## Plasma metabolites in human septic shock with gram-negative bloodstream infection versus other intensive care patients (HILIC, positive mode)

The study compared plasma from intensive care patients in septic shock with blood cultures growing Escherichia coli, Klebsiella or Pseudomonas against plasma from intensive care patients admitted for other reasons. The aim was to find metabolites made by the bacteria during infection. Polyamines such as putrescine and spermine can be acetylated by bacterial enzymes as well as by host ones.

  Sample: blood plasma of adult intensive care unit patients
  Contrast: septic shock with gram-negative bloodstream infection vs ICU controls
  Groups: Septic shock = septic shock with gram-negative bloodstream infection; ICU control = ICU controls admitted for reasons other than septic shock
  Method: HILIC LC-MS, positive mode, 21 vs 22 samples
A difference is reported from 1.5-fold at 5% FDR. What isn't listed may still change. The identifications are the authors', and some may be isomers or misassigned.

Of 208 compounds compared, 18 were higher and 26 lower in “Septic shock” than in “ICU control”.

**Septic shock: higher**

| name | factor |
| --- | --- |
| Glycocholic acid | 3.9× |
| Cortisol | 3.8× |
| DMGV | 3.5× |
| N1,N12-Diacetylspermine | 3.2× |
| C-Glycosyltryptophan | 3× |
| Sphinganine | 2.8× |
| 4-Acetamidobutanoic acid | 2.6× |
| CAR 5:1 | 2.4× |
| 1-Methyladenosine | 2.3× |
| N-Acetylputrescine | 2.1× |
| CAR 6:0 | 2× |
| CAR 7:0 | 1.9× |
| Xanthopterin | 1.9× |
| N-Acetylalanine | 1.7× |
| Cystine | 1.7× |
| CAR 4:0 | 1.6× |
| 7-Methylguanine | 1.6× |
| Methionine sulfoxide | 1.6× |

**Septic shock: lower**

| name | factor |
| --- | --- |
| 5-Acetylamino-6-amino-3-methyluracil | 4.3× |
| LPC P-16:1 | 4.1× |
| LPC 18:0 | 4× |
| LPC 20:1 | 3.8× |
| LPE 20:0 | 3.7× |
| LPC 20:3 | 3.6× |
| LPE 20:1 | 3.3× |
| LPC 16:0 | 3.3× |
| LPC 14:0 | 3.2× |
| LPC 18:2 | 2.8× |
| LPE 18:2 | 2.8× |
| LPE 18:3 | 2.8× |
| LPC 22:5 | 2.7× |
| LPE 18:0 | 2.6× |
| LPC 18:1 | 2.6× |
| LPC 16:1 | 2.4× |
| LPC 18:3 | 2.3× |
| LPC 20:4 | 2.3× |
| CAR 26:0 | 2.2× |
| Glycerophosphocholine | 2.1× |
| LPC 20:5 | 2.1× |
| LPE 20:4 | 2× |
| LPE 16:0 | 2× |
| LPC 22:6 | 2× |
| LPE 18:1 | 1.8× |
| CAR 18:0 | 1.7× |

Lysophosphatidylcholines and lysophosphatidylethanolamines are broadly lower in septic shock, a well-known feature of sepsis. Acetylated polyamine products are higher, including N-acetylputrescine, N1,N12-diacetylspermine and 4-acetamidobutanoate. Higher cortisol may partly reflect stress-dose hydrocortisone given in shock, and higher glycocholate fits the cholestasis common in sepsis.